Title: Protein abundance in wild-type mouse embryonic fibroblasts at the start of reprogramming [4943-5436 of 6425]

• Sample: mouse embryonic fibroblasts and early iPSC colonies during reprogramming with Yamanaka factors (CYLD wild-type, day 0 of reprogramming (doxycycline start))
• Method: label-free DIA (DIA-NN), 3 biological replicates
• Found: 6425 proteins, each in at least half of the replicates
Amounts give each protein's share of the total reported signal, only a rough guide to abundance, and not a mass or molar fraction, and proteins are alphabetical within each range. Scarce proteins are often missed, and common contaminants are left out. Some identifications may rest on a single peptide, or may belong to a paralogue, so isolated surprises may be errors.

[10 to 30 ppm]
• 2310061I04Rik (RIKEN cDNA 2310061I04 gene)
• 5430403G16Rik (Zinc finger protein 951)
• Aars2 (Alanine--tRNA ligase, mitochondrial)
• Abat (4-aminobutyrate aminotransferase, mitochondrial)
• Abcc5 (ATP-binding cassette sub-family C member 5)
• Abhd5 (1-acylglycerol-3-phosphate O-acyltransferase ABHD5)
• Abr/Bcr (Active breakpoint cluster region-related protein)
• Abracl (Costars family protein ABRACL)
• Acot2 (Acyl-coenzyme A thioesterase 2, mitochondrial)
• Acox3 (Peroxisomal acyl-coenzyme A oxidase 3)
• Adar (Double-stranded RNA-specific adenosine deaminase)
• Adck1 (AarF domain-containing protein kinase 1)
• Adgrl2 (Adhesion G protein-coupled receptor L2)
• Adh7 (All-trans-retinol dehydrogenase [NAD(+)] ADH7)
• Adnp2 (Activity-dependent neuroprotector homeobox protein 2)
• Aebp2 (Zinc finger protein AEBP2)
• Aen (Apoptosis-enhancing nuclease)
• Afg2b (ATPase family gene 2 protein homolog B)
• Ahdc1 (Transcription factor Gibbin)
• Alg3 (Dol-P-Man:Man(5)GlcNAc(2)-PP-Dol alpha-1,3-mannosyltransferase)
• Anapc11 (Anaphase-promoting complex subunit 11)
• Ankrd40 (Ankyrin repeat domain-containing protein 40)
• Ankzf1 (tRNA endonuclease ANKZF1)
• Ano1 (Anoctamin-1)
• Ap3s1 (AP-3 complex subunit sigma-1)
• Aqp5 (Aquaporin-5)
• Arhgap21 (Rho GTPase-activating protein 21)
• Arhgap5 (Rho GTPase-activating protein 5)
• Arl2bp (ADP-ribosylation factor-like protein 2-binding protein)
• Arl6ip4 (ADP-ribosylation factor-like protein 6-interacting protein 4)
• Armcx2 (Armadillo repeat-containing X-linked protein 2)
• Asf1a (Histone chaperone ASF1A)
• Asrgl1 (Isoaspartyl peptidase/L-asparaginase)
• Atad5 (ATPase family AAA domain-containing protein 5)
• Atg13 (Autophagy-related protein 13)
• Atg7 (Ubiquitin-like modifier-activating enzyme ATG7)
• Atg9a (Autophagy-related protein 9A)
• Atp5mj (ATP synthase F(0) complex subunit j, mitochondrial)
• Atpaf2 (ATP synthase mitochondrial F1 complex assembly factor 2)
• Atpsckmt (ATP synthase subunit C lysine N-methyltransferase)
• Atxn1 (Ataxin-1)
• B3galnt2 (UDP-GalNAc:beta-1,3-N-acetylgalactosaminyltransferase 2)
• B3galt4 (Beta-1,3-galactosyltransferase 4)
• B3galt6 (Beta-1,3-galactosyltransferase 6)
• B4galt3 (Beta-1,4-galactosyltransferase 3)
• Bad (Bcl2-associated agonist of cell death)
• Bcl7a (B-cell CLL/lymphoma 7 protein family member A)
• Bclaf3 (BCLAF1 and THRAP3 family member 3)
• Bicd1/Bicd2 (Protein bicaudal D homolog 1)
• Blvrb (Flavin reductase (NADPH))
• Bnip3l (BCL2/adenovirus E1B 19 kDa protein-interacting protein 3-like)
• Brd1 (Bromodomain-containing protein 1)
• Brd7 (Bromodomain-containing protein 7)
• Brk1 (Protein BRICK1)
• C3 (Complement C3)
• Cactin (Splicing factor Cactin)
• Capn5 (Calpain-5)
• Ccdc134 (Coiled-coil domain-containing protein 134)
• Ccdc43 (Coiled-coil domain-containing protein 43)
• Ccdc90b (Coiled-coil domain-containing protein 90B, mitochondrial)
• Ccna2 (Cyclin-A2)
• Ccnk (Cyclin-K)
• Ccnyl1 (Cyclin-Y-like protein 1)
• Cdc20 (Cell division cycle protein 20 homolog)
• Cdc42se2 (CDC42 small effector protein 2)
• Cdk12 (Cyclin-dependent kinase 12)
• Cdk17 (Cyclin-dependent kinase 17)
• Cdk5rap1 (Mitochondrial tRNA methylthiotransferase CDK5RAP1)
• Cdk6 (Cyclin-dependent kinase 6)
• Cenpb (Major centromere autoantigen B)
• Cep41 (Centrosomal protein of 41 kDa)
• Cercam (Inactive glycosyltransferase 25 family member 3)
• Cgrrf1 (Cell growth regulator with RING finger domain protein 1)
• Chd2 (Chromodomain-helicase-DNA-binding protein 2)
• Chst12 (Carbohydrate sulfotransferase 12)
• Chsy1 (Chondroitin sulfate synthase 1)
• Churc1 (Protein Churchill)
• Cic (Protein capicua homolog)
• Clcn7 (H(+)/Cl(-) exchange transporter 7)
• Cmtm4 (CKLF-like MARVEL transmembrane domain-containing protein 4)
• Cnp (2',3'-cyclic-nucleotide 3'-phosphodiesterase)
• Coa8 (Cytochrome c oxidase assembly factor 8)
• Col2a1 (Collagen alpha-1(II) chain)
• Col4a5 (Col4a5 protein)
• Commd2 (COMM domain-containing protein 2)
• Commd4 (COMM domain-containing protein 4)
• Coro2a (Coronin-2A)
• Cpt1c (Palmitoyl thioesterase CPT1C)
• Crat (Carnitine O-acetyltransferase)
• Crip1 (Cysteine-rich protein 1)
• Crls1 (Cardiolipin synthase (CMP-forming))
• Csnk1e (Casein kinase I isoform epsilon)
• Cst3 (Cystatin-C)
• Custos (Protein CUSTOS)
• Cxadr (Coxsackievirus and adenovirus receptor homolog)
• Cyrib (CYFIP-related Rac1 interactor B)
• Dcaf5 (DDB1- and CUL4-associated factor 5)
• Dcbld2 (Discoidin, CUB and LCCL domain-containing protein 2)
• Dcun1d2/Dcun1d1 (DCN1-like protein 2)
• Ddias (DNA damage-induced apoptosis suppressor protein)
• Ddx49 (Probable ATP-dependent RNA helicase DDX49)
• Def6 (Differentially expressed in FDCP 6)
• Dhx57 (Putative ATP-dependent RNA helicase DHX57)
• Diaph2 (Protein diaphanous homolog 2)
• Dlg5 (Disks large homolog 5)
• Dmxl1 (DmX-like protein 1)
• Dnajc15 (DnaJ homolog subfamily C member 15)
• Dnajc16 (DnaJ homolog subfamily C member 16)
• Dnmbp (Dynamin-binding protein)
• Dock6 (Dedicator of cytokinesis protein 6)
• Dsn1 (Kinetochore-associated protein DSN1 homolog)
• Dtd2 (D-aminoacyl-tRNA deacylase 2)
• Dtna (Dystrobrevin alpha)
• Dtx2 (Probable E3 ubiquitin-protein ligase DTX2)
• Dusp19 (Dual specificity protein phosphatase 19)
• Dvl2/Dvl3 (Segment polarity protein dishevelled homolog DVL-2)
• Dvl3 (Segment polarity protein dishevelled homolog DVL-3)
• Dyrk1a (Dual specificity tyrosine-phosphorylation-regulated kinase 1A)
• Echdc2 (Enoyl-CoA hydratase domain-containing protein 2, mitochondrial)
• Eif1ad (Probable RNA-binding protein EIF1AD)
• Eif2ak4 (eIF-2-alpha kinase GCN2)
• Eipr1 (EARP and GARP complex-interacting protein 1)
• Elf2 (ETS-related transcription factor Elf-2)
• Emc3 (ER membrane protein complex subunit 3)
• Emp2 (Epithelial membrane protein 2)
• Enpp1 (Ectonucleotide pyrophosphatase/phosphodiesterase family member 1)
• Epc2 (Enhancer of polycomb homolog 2)
• Epg5 (Ectopic P granules protein 5 homolog)
• Erbb2 (Receptor tyrosine-protein kinase erbB-2)
• Ercc4 (DNA repair endonuclease XPF)
• Eri1 (3'-5' exoribonuclease 1)
• Exosc9 (Exosome complex component RRP45)
• Extl2 (Exostosin-like 2)
• Extl3 (Exostosin-like 3)
• Fam107b (Protein FAM107B)
• Fam171a1 (Family with sequence similarity 171, member A1)
• Fam76b (Protein FAM76B)
• Fam98c (Family with sequence similarity 98, member C)
• Fastkd2 (FAST kinase domain-containing protein 2, mitochondrial)
• Fbxo11 (F-box only protein 11)
• Fbxo3 (F-box only protein 3)
• Fbxw11 (F-box/WD repeat-containing protein 11)
• Flt1 (Vascular endothelial growth factor receptor 1)
• Fnbp1l (Formin-binding protein 1-like)
• Foxp4 (Forkhead box protein P4)
• Fpgs (Folylpolyglutamate synthase, mitochondrial)
• Frmd6 (FERM domain-containing protein 6)
• Fryl (FRY-like transcription coactivator)
• Fzd7 (Frizzled-7)
• Gap43 (Neuromodulin)
• Gemin8 (Gem-associated protein 8)
• Gga3 (ADP-ribosylation factor-binding protein GGA3)
• Ggta1 (N-acetyllactosaminide alpha-1,3-galactosyltransferase)
• Glmp (Glycosylated lysosomal membrane protein)
• Gm55359 (Complex1_LYR_dom domain-containing protein)
• Gmpr (GMP reductase 1)
• Gna14 (Guanine nucleotide-binding protein subunit alpha-14)
• Golph3 (Golgi phosphoprotein 3)
• Golt1b (Vesicle transport protein GOT1B)
• Gorab (RAB6-interacting golgin)
• Gpam (Glycerol-3-phosphate acyltransferase 1, mitochondrial)
• Gpat3/Gpat4 (Glycerol-3-phosphate acyltransferase 3)
• Gpatch1 (G patch domain-containing protein 1)
• Gpatch4 (G patch domain-containing protein 4)
• Gpc6 (Glypican-6)
• Gpd1l (Glycerol-3-phosphate dehydrogenase 1-like protein)
• Gtf3c4 (General transcription factor 3C polypeptide 4)
• Gtf3c5 (General transcription factor 3C polypeptide 5)
• Gtf3c6 (General transcription factor 3C polypeptide 6)
• Habp4 (Intracellular hyaluronan-binding protein 4)
• Hcfc2 (Host cell factor 2)
• Higd1a (HIG1 domain family member 1A, mitochondrial)
• Hirip3 (HIRA-interacting protein 3)
• Hltf (Helicase-like transcription factor)
• Hoxc6 (Homeobox protein Hox-C6)
• Hps5 (BLOC-2 complex member HPS5)
• Impa2 (Inositol monophosphatase 2)
• Ints12 (Integrator complex subunit 12)
• Ints8 (Integrator complex subunit 8)
• Iqsec1 (IQ motif and SEC7 domain-containing protein 1)
• Itga4 (Integrin alpha-4)
• Itpr1/Itpr3/Itpr2 (Inositol 1,4,5-trisphosphate-gated calcium channel ITPR1)
• Kdm5b (Lysine-specific demethylase 5B)
• Kin (DNA/RNA-binding protein KIN17)
• Klhl26 (Kelch-like protein 26)
• Kntc1 (Kinetochore-associated protein 1)
• Krt19 (Keratin, type I cytoskeletal 19)
• Lats1 (Serine/threonine-protein kinase LATS1)
• Ldb1 (LIM domain-binding protein 1)
• Leng1 (Leukocyte receptor cluster member 1 homolog)
• Lgalsl (Galectin-related protein)
• Lmf1 (Lipase maturation factor 1)
• Lmo4 (LIM domain transcription factor LMO4)
• Lpcat3 (Lysophospholipid acyltransferase 5)
• Lrrc42 (Leucine-rich repeat-containing protein 42)
• Lrrc57 (Leucine-rich repeat-containing protein 57)
• Lysmd3 (LysM and putative peptidoglycan-binding domain-containing protein 3)
• Lzts2 (Leucine zipper putative tumor suppressor 2)
• Maip1 (m-AAA protease-interacting protein 1, mitochondrial)
• Map2k7 (Dual specificity mitogen-activated protein kinase kinase 7)
• Mastl (Serine/threonine-protein kinase greatwall)
• Mbp (Myelin basic protein)
• Mcts2/Mcts1 (Malignant T-cell-amplified sequence 2)
• Med27 (Mediator of RNA polymerase II transcription subunit 27)
• Mef2d (Myocyte-specific enhancer factor 2D)
• Melk (Maternal embryonic leucine zipper kinase)
• Men1 (Menin)
• Mettl14 (N(6)-adenosine-methyltransferase non-catalytic subunit METTL14)
• Mid1ip1 (Mid1-interacting protein 1)
• Mios (GATOR2 complex protein MIOS)
• Mis18bp1 (Mis18-binding protein 1)
• Mkrn2 (E3 ubiquitin-protein ligase makorin-2)
• Mmaa (Methylmalonic aciduria type A homolog, mitochondrial)
• Mmab (Corrinoid adenosyltransferase MMAB)
• Mocs3 (Adenylyltransferase and sulfurtransferase MOCS3)
• Mrm3 (rRNA methyltransferase 3, mitochondrial)
• Mroh1 (Maestro heat-like repeat-containing protein family member 1)
• Mrpl49 (Large ribosomal subunit protein mL49)
• Mrpl51 (Large ribosomal subunit protein mL51)
• Mrpl54 (Large ribosomal subunit protein mL54)
• Mrs2 (Magnesium transporter MRS2 homolog, mitochondrial)
• Mtres1 (Mitochondrial transcription rescue factor 1)
• Mttp (Microsomal triglyceride transfer protein large subunit)
• Mvb12a (Multivesicular body subunit 12A)
• Myo1f/Myo1h/Myo1c (Unconventional myosin-If)
• Mzt2 (Mitotic-spindle organizing protein 2)
• N4bp1 (NEDD4-binding protein 1)
• Naa30 (N-alpha-acetyltransferase 30)
• Nab1 (NGFI-A-binding protein 1)
• Naglu (Alpha-N-acetylglucosaminidase)
• Nagpa (N-acetylglucosamine-1-phosphodiester alpha-N-acetylglucosaminidase)
• Nap1l4 (Nucleosome assembly protein 1-like 4)
• Nars2 (Asparaginyl-tRNA synthetase)
• Nbr1 (Next to BRCA1 gene 1 protein)
• Npc1 (NPC intracellular cholesterol transporter 1)
• Nr2c1 (Nuclear receptor subfamily 2 group C member 1)
• Nsmce1 (Non-structural maintenance of chromosomes element 1 homolog)
• Nsmce3 (Non-structural maintenance of chromosomes element 3 homolog)
• Ntan1 (Protein N-terminal asparagine amidohydrolase)
• Nudt14 (Uridine diphosphate glucose pyrophosphatase NUDT14)
• Nudt2 (Bis(5'-nucleosyl)-tetraphosphatase [asymmetrical])
• Nutf2 (Nuclear transport factor 2)
• Ociad2 (OCIA domain-containing protein 2)
• Oma1 (Metalloendopeptidase OMA1, mitochondrial)
• Ormdl3 (ORM1-like protein 3)
• Osbpl1a (Oxysterol-binding protein-related protein 1)
• Osbpl3 (Oxysterol-binding protein-related protein 3)
• Otogl (Otogelin-like protein)
• Otud5 (OTU domain-containing protein 5)
• Pald1 (Paladin)
• Palm (Paralemmin-1)
• Paqr9 (Membrane progesterone receptor epsilon)
• Parp2 (Poly [ADP-ribose] polymerase 2)
• Parp4 (Protein mono-ADP-ribosyltransferase PARP4)
• Patz1 (POZ (BTB) and AT hook-containing zinc finger 1)
• Pbdc1 (Protein PBDC1)
• Pcbd2 (Pterin-4-alpha-carbinolamine dehydratase 2)
• Pdgfra (Platelet-derived growth factor receptor alpha)
• Pex13 (Peroxisomal membrane protein PEX13)
• Pex3 (Peroxisomal biogenesis factor 3)
• Pfdn6 (Prefoldin subunit 6)
• Pgp (Glycerol-3-phosphate phosphatase)
• Phrf1 (PHD and RING finger domain-containing protein 1)
• Pias4 (E3 SUMO-protein ligase PIAS4)
• Pigq (Phosphatidylinositol N-acetylglucosaminyltransferase subunit Q)
• Pip5k1c (Phosphatidylinositol 4-phosphate 5-kinase type-1 gamma)
• Pkp1 (Plakophilin-1)
• Pkp4 (Plakophilin-4)
• Pld3 (5'-3' exonuclease PLD3)
• Plekhb2 (Pleckstrin homology domain-containing family B member 2)
• Plekhg2 (Pleckstrin homology domain-containing family G member 2)
• Plekhh2 (Pleckstrin homology domain-containing family H member 2)
• Plekho1 (Pleckstrin homology domain-containing family O member 1)
• Pms1 (PMS1 homolog 1, mismatch repair system component)
• Pold3 (DNA polymerase delta subunit 3)
• Polr2m (DNA-directed RNA polymerase II subunit GRINL1A)
• Polr3a (DNA-directed RNA polymerase subunit)
• Pop4 (Ribonuclease P protein subunit p29)
• Ppie (Peptidyl-prolyl cis-trans isomerase E)
• Ppip5k2 (Inositol hexakisphosphate and diphosphoinositol-pentakisphosphate kinase 2)
• Ppm1l (Protein phosphatase 1L)
• Ppp2r1b (Serine/threonine-protein phosphatase 2A 65 kDa regulatory subunit A beta isoform)
• Ppp2r5a (Serine/threonine-protein phosphatase 2A 56 kDa regulatory subunit alpha isoform)
• Ppp2r5b (Serine/threonine-protein phosphatase 2A 56 kDa regulatory subunit beta isoform)
• Prim1 (DNA primase small subunit)
• Prkab2 (5'-AMP-activated protein kinase subunit beta-2)
• Prkg1 (cGMP-dependent protein kinase 1)
• Prpf38a (Pre-mRNA-splicing factor 38A)
• Psen1 (Presenilin-1)
• Psme3ip1 (PSME3-interacting protein)
• Ptcd2 (Pentatricopeptide repeat-containing protein 2, mitochondrial)
• Pten (Phosphatidylinositol 3,4,5-trisphosphate 3-phosphatase and dual-specificity protein phosphatase PTEN)
• Ptprf (Receptor-type tyrosine-protein phosphatase F)
• Ptprj (Receptor-type tyrosine-protein phosphatase eta)
• Ptprk (Receptor-type tyrosine-protein phosphatase kappa)
• Q3UE31 (Uncharacterized protein KIAA0930 homolog)
• Q8VE95 (UPF0598 protein C8orf82 homolog)
• Q91V76 (Ester hydrolase C11orf54 homolog)
• Q9CQ90 (Uncharacterized protein C9orf85 homolog)
• Qrsl1 (Glutamyl-tRNA(Gln) amidotransferase subunit A, mitochondrial)
• Rab24 (Ras-related protein Rab-24)
• Rab8b (Ras-related protein Rab-8B)
• Rabggta (Geranylgeranyl transferase type-2 subunit alpha)
• Rad17 (Cell cycle checkpoint protein RAD17)
• Rai1 (Retinoic acid-induced protein 1)
• Ramac (RNA guanine-N7 methyltransferase activating subunit)
• Rap2a (Ras-related protein Rap-2a)
• Rapgef6 (Rap guanine nucleotide exchange factor (GEF) 6)
• Rbm4 (RNA-binding protein 4)
• Rbm45 (RNA-binding protein 45)
• Rel/Rela (Proto-oncogene c-Rel)
• Rmc1 (Regulator of MON1-CCZ1 complex)
• Rmdn3 (Regulator of microtubule dynamics protein 3)
• Rnase4 (Ribonuclease 4)
• Rnf121 (E3 ubiquitin ligase Rnf121)
• Rnf14 (E3 ubiquitin-protein ligase RNF14)
• Rnpc3 (RNA-binding region-containing protein 3)
• Rpia (Ribose-5-phosphate isomerase)
• Rpp40 (Ribonuclease P protein subunit p40)
• Rps6ka1/Rps6ka3 (Ribosomal protein S6 kinase alpha-1)
• Rpusd4 (Pseudouridylate synthase RPUSD4, mitochondrial)
• Rrp36 (Ribosomal RNA processing protein 36 homolog)
• Rsrc1 (Serine/Arginine-related protein 53)
• Rtf2 (Replication termination factor 2)
• Rufy2 (RUN and FYVE domain-containing protein 2)
• Rufy3 (Protein RUFY3)
• S1pr2 (Sphingosine 1-phosphate receptor 2)
• Sbf1 (Myotubularin-related protein 5)
• Scarf2 (Scavenger receptor class F member 2)
• Sco1 (Protein SCO1 homolog, mitochondrial)
• Scrn2 (Secernin-2)
• Sec24a (Protein transport protein Sec24A)
• Secisbp2 (Selenocysteine insertion sequence-binding protein 2)
• Setdb1 (Histone-lysine N-methyltransferase SETDB1)
• Sft2d3 (Vesicle transport protein SFT2C)
• Sh3d19 (SH3 domain-containing protein 19)
• Shcbp1 (SHC SH2 domain-binding protein 1)
• Shroom4 (Protein Shroom4)
• Simc1 (SUMO-interacting motif-containing protein 1)
• Sin3b (Paired amphipathic helix protein Sin3b)
• Sirt1 (NAD-dependent protein deacetylase sirtuin-1)
• Slbp (Histone RNA hairpin-binding protein)
• Slc12a6/Slc12a4 (Solute carrier family 12 member 6)
• Slc1a4 (Neutral amino acid transporter A)
• Slc30a5 (Proton-coupled zinc antiporter SLC30A5)
• Slc35e1 (Solute carrier family 35 member E1)
• Slc38a2 (Sodium-coupled neutral amino acid symporter 2)
• Slc39a10 (Zinc transporter ZIP10)
• Slc9a6 (Sodium/hydrogen exchanger 6)
• Slf2 (SMC5-SMC6 complex localization factor protein 2)
• Snap29 (Synaptosomal-associated protein 29)
• Sntb2 (Beta-2-syntrophin)
• Snx15 (Sorting nexin-15)
• Snx16 (Sorting nexin-16)
• Sorbs2 (Sorbin and SH3 domain-containing protein 2)
• Spg11 (Spatacsin)
• Spns1 (Protein spinster homolog 1)
• Spta1/Sptan1 (Spectrin alpha chain, erythrocytic 1)
• Srebf2 (Sterol regulatory element-binding protein 2)
• Srp19 (Signal recognition particle 19 kDa protein)
• Ssh1 (Protein phosphatase Slingshot homolog 1)
• St3gal2 (CMP-N-acetylneuraminate-beta-galactosamide-alpha-2,3-sialyltransferase 2)
• Stag2 (Cohesin subunit SA-2)
• Stat6 (Signal transducer and transcription activator 6)
• Steep1 (STING ER exit protein)
• Stk25 (Serine/threonine-protein kinase 25)
• Stk38l (Serine/threonine-protein kinase 38-like)
• Stk4 (Serine/threonine-protein kinase 4)
• Sts (Steryl-sulfatase)
• Sufu (Suppressor of fused homolog)
• Suv39h1 (Histone-lysine N-methyltransferase SUV39H1)
• Suz12 (Polycomb protein Suz12)
• Syk (Tyrosine-protein kinase SYK)
• Tab1 (TGF-beta-activated kinase 1 and MAP3K7-binding protein 1)
• Tab2 (TGF-beta-activated kinase 1 and MAP3K7-binding protein 2)
• Tapbp (Tapasin)
• Tasor2 (Protein TASOR 2)
• Tbc1d20 (TBC1 domain family member 20)
• Tbc1d5 (TBC1 domain family member 5)
• Tbrg1 (Transforming growth factor beta regulator 1)
• Tefm (Transcription elongation factor, mitochondrial)
• Terf1 (Telomeric repeat-binding factor 1)
• Terf2 (Telomeric repeat-binding factor 2)
• Terf2ip (Telomeric repeat-binding factor 2-interacting protein 1)
• Tgfbrap1 (Transforming growth factor-beta receptor-associated protein 1)
• Tgs1 (Trimethylguanosine synthase)
• Thap11 (THAP domain-containing protein 11)
• Timmdc1 (Complex I assembly factor TIMMDC1, mitochondrial)
• Tiprl (TIP41-like protein)
• Tmem167a (Protein kish-A)
• Tmem168 (Transmembrane protein 168)
• Tmem221 (Transmembrane protein 221)
• Tmem39b (Transmembrane protein 39B)
• Tmem87a (Transmembrane protein 87A)
• Tmem9b (Transmembrane protein 9B)
• Tmod2 (Tropomodulin-2)
• Tnrc6a (Trinucleotide repeat-containing gene 6A protein)
• Tom1l2 (TOM1-like protein 2)
• Topors (E3 ubiquitin-protein ligase Topors)
• Tor1a (Torsin-1A)
• Tpcn1 (Two pore calcium channel protein 1)
• Traf5 (TNF receptor-associated factor 5)
• Trmt5 (tRNA (guanine(37)-N(1))-methyltransferase)
• Tsen2 (tRNA-splicing endonuclease subunit Sen2)
• Tsr3 (18S rRNA aminocarboxypropyltransferase)
• Txndc9 (Thioredoxin domain-containing protein 9)
• Txnrd2 (Thioredoxin reductase 2, mitochondrial)
• Tyw1 (S-adenosyl-L-methionine-dependent tRNA 4-demethylwyosine synthase TYW1)
• Ubxn6 (UBX domain-containing protein 6)
• Uevld (Ubiquitin-conjugating enzyme E2 variant 3)
• Uimc1 (BRCA1-A complex subunit RAP80)
• Uprt (Uracil phosphoribosyltransferase homolog)
• Usp34 (Ubiquitin carboxyl-terminal hydrolase 34)
• Uvrag (UV radiation resistance-associated protein)
• Vezt (Vezatin)
• Vps26c (Vacuolar protein sorting-associated protein 26C)
• Vps39 (Vam6/Vps39-like protein)
• Vps51 (Vacuolar protein sorting-associated protein 51 homolog)
• Vrk2 (Serine/threonine-protein kinase VRK2)
• Wdfy2 (WD repeat and FYVE domain-containing protein 2)
• Wdfy3 (WD repeat and FYVE domain-containing protein 3)
• Wdr13 (WD repeat-containing protein 13)
• Wdr45 (WD repeat domain phosphoinositide-interacting protein 4)
• Wdr7 (WD repeat-containing protein 7)
• Wipf1 (WAS/WASL-interacting protein family member 1)
• Xpc (DNA repair protein complementing XP-C cells homolog)
• Yeats2 (YEATS domain-containing protein 2)
• Zc3h7a (Zinc finger CCCH type-containing 7 A)
• Zcrb1 (Zinc finger CCHC-type and RNA-binding motif-containing protein 1)
• Zdhhc13 (Palmitoyltransferase ZDHHC13)
• Zfp57 (Zinc finger protein 57)
• Zfp617 (Zfp617 protein)
• Zfp871 (Zinc finger protein 871)
• Zftraf1 (Zinc finger TRAF-type-containing protein 1)
• Znf148 (Zinc finger protein 148)
• Znf655 (Zinc finger protein 655)
• Znf668 (Zinc finger protein 668)
• Znf800 (Zinc finger protein 800)
• Zng1 (Zinc-regulated GTPase metalloprotein activator 1)
• Zscan20/Znf48/Klf3/… (Zinc finger and SCAN domain-containing protein 20)
• Zwilch (Protein zwilch homolog)

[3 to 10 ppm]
• Aif1l (Allograft inflammatory factor 1-like)
• Ank2 (Ankyrin-2)
• Atp9a (Probable phospholipid-transporting ATPase IIA)
• Baz2b (Bromodomain adjacent to zinc finger domain protein 2B)
• Bin3 (Bridging integrator 3)
• Carmil1 (F-actin-uncapping protein LRRC16A)
• Cenpu (Centromere protein U)
• Cfap418 (Cilia- and flagella-associated protein 418)
• Chmp1b1/Chmp1b2 (Charged multivesicular body protein 1B1)
• Cnnm4 (Metal transporter CNNM4)
• Coa3 (Cytochrome c oxidase assembly factor 3 homolog, mitochondrial)
• Crispld2 (Cysteine-rich secretory protein LCCL domain-containing 2)
• Dhps (Deoxyhypusine synthase)
• Dnajb9 (DnaJ homolog subfamily B member 9)
• Ecd (Protein ecdysoneless homolog)
• Faim (Fas apoptotic inhibitory molecule 1)
• Foxk2 (Forkhead box protein K2)
• Gnptg (N-acetylglucosamine-1-phosphotransferase subunit gamma)
• Helb (DNA helicase B)
• Hspa12a (Heat shock 70 kDa protein 12A)
• Iap (IgE-binding protein)
• Inpp5b (Type II inositol 1,4,5-trisphosphate 5-phosphatase)
• Ints4 (Integrator complex subunit 4)
• Isca1 (Iron-sulfur cluster assembly 1 homolog, mitochondrial)
• Itpripl2 (Inositol 1,4,5-trisphosphate receptor-interacting protein-like 2)
• Lpgat1 (Acyl-CoA:lysophosphatidylglycerol acyltransferase 1)
• Med17 (Mediator of RNA polymerase II transcription subunit 17)
• Nipa1 (Magnesium transporter NIPA1)
• Nkrf (NF-kappa-B-repressing factor)
• Pcf11 (Pre-mRNA cleavage complex 2 protein Pcf11)
• Pibf1 (Progesterone immunomodulatory-binding factor 1)
• Polk (DNA polymerase kappa)
• Rbis (Ribosomal biogenesis factor)
• Rbpms (RNA-binding protein with multiple splicing)
• Rere (Arginine-glutamic acid dipeptide repeats protein)
• Retreg3 (Reticulophagy regulator 3)
• Rfx1 (MHC class II regulatory factor RFX1)
• Rp2 (Protein XRP2)
• Sap30 (Histone deacetylase complex subunit SAP30)
• Scaf1 (Splicing factor, arginine/serine-rich 19)
• Sf3b5 (Splicing factor 3B subunit 5)
• Slc30a9 (Proton-coupled zinc antiporter SLC30A9, mitochondrial)
• Smap2 (Stromal membrane-associated protein 2)
• Stk3/Stk4 (Serine/threonine-protein kinase 3)
• Tbl1xr1 (F-box-like/WD repeat-containing protein TBL1XR1)
• Toe1 (Target of EGR1 protein 1)
• Tvp23b (Golgi apparatus membrane protein TVP23 homolog B)
• Usp3 (Ubiquitin carboxyl-terminal hydrolase 3)
• Vars2 (Valine--tRNA ligase, mitochondrial)
• Wdr44 (WD repeat-containing protein 44)
• Wdr76 (WD repeat-containing protein 76)
• Zfyve27 (Protrudin)
• Zscan26 (Zinc finger and SCAN domain-containing protein 26)